Title: Protein abundance in mock-infected human A549 lung adenocarcinoma cells [1-334 of 4678]

A549 is a human lung adenocarcinoma cell line that is widely used to study respiratory viruses such as influenza A. These cells were mock-infected and harvested after 24 hours as the uninfected reference for an influenza infection experiment. Whole-cell lysates were digested and proteins were quantified by label-free mass spectrometry.

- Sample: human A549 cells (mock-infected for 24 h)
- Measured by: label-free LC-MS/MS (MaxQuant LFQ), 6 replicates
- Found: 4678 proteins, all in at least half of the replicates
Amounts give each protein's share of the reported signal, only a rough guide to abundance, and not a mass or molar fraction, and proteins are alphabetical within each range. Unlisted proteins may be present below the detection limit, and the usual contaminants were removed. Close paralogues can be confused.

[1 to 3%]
gene name,protein name
ACTG1,"Actin, cytoplasmic 2"
AKR1B10,Aldo-keto reductase family 1 member B10
KRT8,"Keratin, type II cytoskeletal 8"
PLEC,Plectin

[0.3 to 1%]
gene,description
ACLY,ATP-citrate synthase
ACTN4,Alpha-actinin-4
AHNAK,Neuroblast differentiation-associated protein AHNAK
AKR1B1,Aldo-keto reductase family 1 member B1
AKR1C3,Aldo-keto reductase family 1 member C3
ALDH1A1,Aldehyde dehydrogenase 1A1
ALDOA,Fructose-bisphosphate aldolase A
ANXA1,Annexin A1
ANXA2,Annexin A2
CLTC,Clathrin heavy chain 1
CPS1,"Carbamoyl-phosphate synthase [ammonia], mitochondrial"
DYNC1H1,Cytoplasmic dynein 1 heavy chain 1
EEF1A1,Elongation factor 1-alpha 1
EEF2,Elongation factor 2
ENO1,Alpha-enolase
EZR,Ezrin
FASN,Fatty acid synthase
FLNA,Filamin-A
FLNB,Filamin-B
G6PD,Glucose-6-phosphate 1-dehydrogenase
GPI,Glucose-6-phosphate isomerase
H1-3,Histone H1.3
H2BC4/H2BC15/H2BC5,Histone H2B type 1-C/E/F/G/I
H3C15/H3C1,Histone H3.2
H4C1,Histone H4
HSP90AA1,Heat shock protein HSP 90-alpha
HSP90AB1,Heat shock protein HSP 90-beta
HSPD1,"60 kDa heat shock protein, mitochondrial"
KRT18,"Keratin, type I cytoskeletal 18"
KRT7,"Keratin, type II cytoskeletal 7"
LDHA,L-lactate dehydrogenase A chain
LDHB,L-lactate dehydrogenase B chain
LMNA,Prelamin-A/C
MYH9,Myosin-9
NME2,Nucleoside diphosphate kinase B
PGD,"6-phosphogluconate dehydrogenase, decarboxylating"
PGK1,Phosphoglycerate kinase 1
PKM,Pyruvate kinase PKM
SPTAN1,"Spectrin alpha chain, non-erythrocytic 1"
SPTBN1,"Spectrin beta chain, non-erythrocytic 1"
TKT,Transketolase
TUBA1B,Tubulin alpha-1B chain
UGDH,UDP-glucose 6-dehydrogenase
VIM,Vimentin

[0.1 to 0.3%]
gene,protein name
ACTN1,Alpha-actinin-1
AGR2,Anterior gradient protein 2 homolog
AHCY,Adenosylhomocysteinase
AKR1C1,Aldo-keto reductase family 1 member C1
ALDH3A1,"Aldehyde dehydrogenase, dimeric NADP-preferring"
ANXA4,Annexin A4
ANXA5,Annexin A5
ATIC,Bifunctional purine biosynthesis protein ATIC
ATP2A2,Sarcoplasmic/endoplasmic reticulum calcium ATPase 2
ATP5F1A,"ATP synthase F(1) complex subunit alpha, mitochondrial"
ATP5F1B,"ATP synthase F(1) complex subunit beta, mitochondrial"
BASP1,Brain acid soluble protein 1
CALM3/CALM1/CALM2,Calmodulin-3
CAND1,Cullin-associated NEDD8-dissociated protein 1
CANX,Calnexin
CAP1,Adenylyl cyclase-associated protein 1
CCT2,T-complex protein 1 subunit beta
CCT3,T-complex protein 1 subunit gamma
CCT4,T-complex protein 1 subunit delta
CCT5,T-complex protein 1 subunit epsilon
CCT6A,T-complex protein 1 subunit zeta
CCT7,T-complex protein 1 subunit eta
CCT8,T-complex protein 1 subunit theta
CFL1,Cofilin-1
DDX21,Nucleolar RNA helicase 2
DDX3X,ATP-dependent RNA helicase DDX3X
DDX5,Probable ATP-dependent RNA helicase DDX5
DHX9,ATP-dependent RNA helicase A
DPYSL2,Dihydropyrimidinase-related protein 2
EEF1D,Elongation factor 1-delta
EEF1G,Elongation factor 1-gamma
EIF3A,Eukaryotic translation initiation factor 3 subunit A
EIF4A1,Eukaryotic initiation factor 4A-I
EIF5A,Eukaryotic translation initiation factor 5A-1
EPRS1,Bifunctional glutamate/proline--tRNA ligase
GANAB,Neutral alpha-glucosidase AB
GAPDH,Glyceraldehyde-3-phosphate dehydrogenase
GCN1,Stalled ribosome sensor GCN1
GDI2,Rab GDP dissociation inhibitor beta
H2AX,Histone H2AX
HMGB1,High mobility group protein B1
HNRNPA1,Heterogeneous nuclear ribonucleoprotein A1
HNRNPA2B1,Heterogeneous nuclear ribonucleoproteins A2/B1
HNRNPC,Heterogeneous nuclear ribonucleoproteins C1/C2
HNRNPK,Heterogeneous nuclear ribonucleoprotein K
HNRNPM,Heterogeneous nuclear ribonucleoprotein M
HNRNPU,Heterogeneous nuclear ribonucleoprotein U
HSP90B1,Endoplasmin
HSPA1A/HSPA1B,Heat shock 70 kDa protein 1A
HSPA4,Heat shock 70 kDa protein 4
HSPA5,Endoplasmic reticulum chaperone BiP
HSPA8,Heat shock cognate 71 kDa protein
HSPA9,"Stress-70 protein, mitochondrial"
HSPE1,"10 kDa heat shock protein, mitochondrial"
ILF3,Interleukin enhancer-binding factor 3
IMMT,MICOS complex subunit MIC60
IQGAP1,Ras GTPase-activating-like protein IQGAP1
KPNB1,Importin subunit beta-1
KYNU,Kynureninase
LRPPRC,"Leucine-rich PPR motif-containing protein, mitochondrial"
MAP1B,Microtubule-associated protein 1B
MDH2,"Malate dehydrogenase, mitochondrial"
MSN,Moesin
MYOF,Myoferlin
NCL,Nucleolin
NONO,Non-POU domain-containing octamer-binding protein
NPM1,Nucleophosmin
NQO1,NAD(P)H dehydrogenase [quinone] 1
P4HB,Protein disulfide-isomerase
PA2G4,Proliferation-associated protein 2G4
PABPC1/PABPC3,Polyadenylate-binding protein 1
PARP1,Poly [ADP-ribose] polymerase 1
PDCD6IP,Programmed cell death 6-interacting protein
PDIA3,Protein disulfide-isomerase A3
PFKP,"ATP-dependent 6-phosphofructokinase, platelet type"
PFN1,Profilin-1
PGAM1,Phosphoglycerate mutase 1
PHB1,Prohibitin 1
PHB2,Prohibitin-2
PPIA,Peptidyl-prolyl cis-trans isomerase A
PPIB,Peptidyl-prolyl cis-trans isomerase B
PPP2R1A,Serine/threonine-protein phosphatase 2A 65 kDa regulatory subunit A alpha isoform
PRDX1,Peroxiredoxin-1
PRDX6,Peroxiredoxin-6
PRKDC,DNA-dependent protein kinase catalytic subunit
PRPF8,Pre-mRNA-processing-splicing factor 8
PTBP1,Polypyrimidine tract-binding protein 1
RACK1,Small ribosomal subunit protein RACK1
RAN,GTP-binding nuclear protein Ran
RPL10,Large ribosomal subunit protein uL16
RPL10A,Large ribosomal subunit protein uL1
RPL13,Large ribosomal subunit protein eL13
RPL13A,Large ribosomal subunit protein uL13
RPL15,Large ribosomal subunit protein eL15
RPL17,Large ribosomal subunit protein uL22
RPL18,Large ribosomal subunit protein eL18
RPL19,Large ribosomal subunit protein eL19
RPL21,Large ribosomal subunit protein eL21
RPL23A,Large ribosomal subunit protein uL23
RPL26,Large ribosomal subunit protein uL24
RPL3,Large ribosomal subunit protein uL3
RPL4,Large ribosomal subunit protein uL4
RPL5,Large ribosomal subunit protein uL18
RPL6,Large ribosomal subunit protein eL6
RPL7,Large ribosomal subunit protein uL30
RPL7A,Large ribosomal subunit protein eL8
RPL8,Large ribosomal subunit protein uL2
RPLP0,Large ribosomal subunit protein uL10
RPS11,Small ribosomal subunit protein uS17
RPS13,Small ribosomal subunit protein uS15
RPS14,Small ribosomal subunit protein uS11
RPS16,Small ribosomal subunit protein uS9
RPS18,Small ribosomal subunit protein uS13
RPS19,Small ribosomal subunit protein eS19
RPS2,Small ribosomal subunit protein uS5
RPS20,Small ribosomal subunit protein uS10
RPS25,Small ribosomal subunit protein eS25
RPS27A/UBA52,Ubiquitin-ribosomal protein eS31 fusion protein
RPS3,Small ribosomal subunit protein uS3
RPS3A,Small ribosomal subunit protein eS1
RPS4X,"Small ribosomal subunit protein eS4, X isoform"
RPS6,Small ribosomal subunit protein eS6
RPS7,Small ribosomal subunit protein eS7
RPSA,Small ribosomal subunit protein uS2
S100A6,Protein S100-A6
SFPQ,"Splicing factor, proline- and glutamine-rich"
SLC25A5,ADP/ATP translocase 2
SLC3A2,Amino acid transporter heavy chain SLC3A2
SND1,Staphylococcal nuclease domain-containing protein 1
SNRNP200,U5 small nuclear ribonucleoprotein 200 kDa helicase
STIP1,Stress-induced-phosphoprotein 1
SYNCRIP,Heterogeneous nuclear ribonucleoprotein Q
TAGLN2,Transgelin-2
TALDO1,Transaldolase
TCP1,T-complex protein 1 subunit alpha
TGM2,Protein-glutamine gamma-glutamyltransferase 2
TLN1,Talin-1
TMSB4X,Thymosin beta-4
TOP2A,DNA topoisomerase 2-alpha
TPI1,Triosephosphate isomerase
TPM1,Tropomyosin alpha-1 chain
TPM3,Tropomyosin alpha-3 chain
TUFM,"Elongation factor Tu, mitochondrial"
TXN,Thioredoxin
TXNRD1,"Thioredoxin reductase 1, cytoplasmic"
UBA1,Ubiquitin-like modifier-activating enzyme 1
VCL,Vinculin
VCP,Transitional endoplasmic reticulum ATPase
XRCC5,X-ray repair cross-complementing protein 5
XRCC6,X-ray repair cross-complementing protein 6
YWHAZ,14-3-3 protein zeta/delta

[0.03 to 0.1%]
gene name,protein
AARS1,"Alanine--tRNA ligase, cytoplasmic"
AHNAK2,Protein AHNAK2
AKR1D1,Aldo-keto reductase family 1 member D1
BZW1,eIF5-mimic protein 2
CACYBP,Calcyclin-binding protein
CAD,Multifunctional protein CAD
CALR,Calreticulin
CBR1,Carbonyl reductase [NADPH] 1
COPA,Coatomer subunit alpha
CRIP1,Cysteine-rich protein 1
CSE1L,Exportin-2
CTPS1,CTP synthase 1
CTTN,Src substrate cortactin
CYCS,Cytochrome c
DARS1,"Aspartate--tRNA ligase, cytoplasmic"
DDB1,DNA damage-binding protein 1
DHX15,ATP-dependent RNA helicase DHX15
DNAJA1,DnaJ homolog subfamily A member 1
DPYSL5,Dihydropyrimidinase-related protein 5
EFTUD2,116 kDa U5 small nuclear ribonucleoprotein component
EIF2S1,Eukaryotic translation initiation factor 2 subunit 1
EIF2S3/EIF2S3B,Eukaryotic translation initiation factor 2 subunit 3
EIF3B,Eukaryotic translation initiation factor 3 subunit B
EIF3C/EIF3CL,Eukaryotic translation initiation factor 3 subunit C
EIF3L,Eukaryotic translation initiation factor 3 subunit L
EIF4B,Eukaryotic translation initiation factor 4B
EIF4G1,Eukaryotic translation initiation factor 4 gamma 1
ETFA,"Electron transfer flavoprotein subunit alpha, mitochondrial"
ETFB,Electron transfer flavoprotein subunit beta
FKBP4,Peptidyl-prolyl cis-trans isomerase FKBP4
FSCN1,Fascin
FUBP1,Far upstream element-binding protein 1
G3BP1,Ras GTPase-activating protein-binding protein 1
GART,Trifunctional purine biosynthetic protein adenosine-3
GSR,"Glutathione reductase, mitochondrial"
GSTP1,Glutathione S-transferase P
HADHA,"Trifunctional enzyme subunit alpha, mitochondrial"
HADHB,"Trifunctional enzyme subunit beta, mitochondrial"
HDLBP,Vigilin
HNRNPA0,Heterogeneous nuclear ribonucleoprotein A0
HNRNPA3,Heterogeneous nuclear ribonucleoprotein A3
HNRNPD,Heterogeneous nuclear ribonucleoprotein D0
HNRNPL,Heterogeneous nuclear ribonucleoprotein L
HSPB1,Heat shock protein beta-1
HSPH1,Heat shock protein 105 kDa
IARS1,"Isoleucine--tRNA ligase, cytoplasmic"
IDH1,Isocitrate dehydrogenase [NADP] cytoplasmic
IMPDH2,Inosine-5'-monophosphate dehydrogenase 2
IPO5,Importin-5
ITGB1,Integrin beta-1
KARS1,Lysine--tRNA ligase
KHDRBS1,"KH domain-containing, RNA-binding, signal transduction-associated protein 1"
KIF5B,Kinesin-1 heavy chain
KPNA2,Importin subunit alpha-1
LASP1,LIM and SH3 domain protein 1
LMNB1,Lamin-B1
LTA4H,Leukotriene A-4 hydrolase
MAP4,Microtubule-associated protein 4
MAT2A,S-adenosylmethionine synthase isoform type-2
MCM2,DNA replication licensing factor MCM2
MCM4,DNA replication licensing factor MCM4
MCM5,DNA replication licensing factor MCM5
MCM6,DNA replication licensing factor MCM6
MCM7,DNA replication licensing factor MCM7
MKI67,Proliferation marker protein Ki-67
MYL6,Myosin light polypeptide 6
MYO1B,Unconventional myosin-Ib
NAMPT,Nicotinamide phosphoribosyltransferase
NPEPPS,Puromycin-sensitive aminopeptidase
NUDC,Nuclear migration protein nudC
PAICS,Bifunctional phosphoribosylaminoimidazole carboxylase/phosphoribosylaminoimidazole succinocarboxamide synthetase
PCBP1,Poly(rC)-binding protein 1
PCNA,Proliferating cell nuclear antigen
PDIA6,Protein disulfide-isomerase A6
PEBP1,Phosphatidylethanolamine-binding protein 1
PLS3,Plastin-3
PPA1,Inorganic pyrophosphatase
PRMT1,Protein arginine N-methyltransferase 1
PSMA1,Proteasome subunit alpha type-1
PSMA7,Proteasome subunit alpha type-7
PSMB5,Proteasome subunit beta type-5
PSMC4,26S proteasome regulatory subunit 6B
PSMC5,26S proteasome regulatory subunit 8
PSMD11,26S proteasome non-ATPase regulatory subunit 11
PSMD2,26S proteasome non-ATPase regulatory subunit 2
PSMD3,26S proteasome non-ATPase regulatory subunit 3
PSME1,Proteasome activator complex subunit 1
PTGR1,Prostaglandin reductase 1
PTMA,Prothymosin alpha
PYGB,"Glycogen phosphorylase, brain form"
RAB11B,Ras-related protein Rab-11B
RAB1A,Ras-related protein Rab-1A
RARS1,"Arginine--tRNA ligase, cytoplasmic"
RBMX,"RNA-binding motif protein, X chromosome"
RPL11,Large ribosomal subunit protein uL5
RPL14,Large ribosomal subunit protein eL14
RPL27,Large ribosomal subunit protein eL27
RPL27A,Large ribosomal subunit protein uL15
RPL28,Large ribosomal subunit protein eL28
RPL31,Large ribosomal subunit protein eL31
RPL32,Large ribosomal subunit protein eL32
RPL35A,Large ribosomal subunit protein eL33
RPN1,Dolichyl-diphosphooligosaccharide--protein glycosyltransferase subunit 1
RPS15A,Small ribosomal subunit protein uS8
RPS23,Small ribosomal subunit protein uS12
RPS28,Small ribosomal subunit protein eS28
RPS8,Small ribosomal subunit protein eS8
RRBP1,Ribosome-binding protein 1
RSL1D1,Ribosomal L1 domain-containing protein 1
RUVBL2,RuvB-like 2
S100A4,Protein S100-A4
SEPTIN9,Septin-9
SERBP1,SERPINE1 mRNA-binding protein 1
SERPINH1,Serpin H1
SF3B1,Splicing factor 3B subunit 1
SF3B3,Splicing factor 3B subunit 3
SFN,14-3-3 protein sigma
SRSF1,Serine/arginine-rich splicing factor 1
SSB,Lupus La protein
TARS1,"Threonine--tRNA ligase 1, cytoplasmic"
TFRC,Transferrin receptor protein 1
TMSB10,Thymosin beta-10
TPR,Nucleoprotein TPR
TPT1,Translationally-controlled tumor protein
TRAP1,"Heat shock protein 75 kDa, mitochondrial"
TRIM28,Transcription intermediary factor 1-beta
UCHL1,Ubiquitin carboxyl-terminal hydrolase isozyme L1
VDAC1,Non-selective voltage-gated ion channel VDAC1
VDAC2,Non-selective voltage-gated ion channel VDAC2
WDR1,WD repeat-containing protein 1
XPO1,Exportin-1
YARS1,"Tyrosine--tRNA ligase, cytoplasmic"
YWHAB,14-3-3 protein beta/alpha
YWHAE,14-3-3 protein epsilon
YWHAG,14-3-3 protein gamma

Beside cytoskeletal proteins, keratins 8 and 18 and glycolytic enzymes, the top of the list holds many detoxifying and NADPH-producing enzymes: AKR1B10, AKR1C3, ALDH1A1, G6PD, PGD, TKT and UGDH. This matches the strong NRF2 activity known for this cell line. The urea-cycle enzyme CPS1 is also abundant, which is a known feature of A549 cells.